# Drosophila melanogaster CG1657 Receptor-mediated endocytosis protein 6 homolog

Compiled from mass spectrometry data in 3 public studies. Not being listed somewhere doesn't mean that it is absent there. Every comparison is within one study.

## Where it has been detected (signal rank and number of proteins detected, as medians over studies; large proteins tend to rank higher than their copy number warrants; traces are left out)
  preblastoderm embryo extract	no. 1700 of 2500 (1 study)
  S2R+ cells	no. 2800 of 4200 (1 study)

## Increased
  dissected guts of adult male Drosophila melanogaster | P. entomophila infection (16 h) vs uninfected | 1.6x (n=5)
  Drosophila S2R+ cells | Fl(2)d knockdown vs lacZ control knockdown | 1.5x (n=4)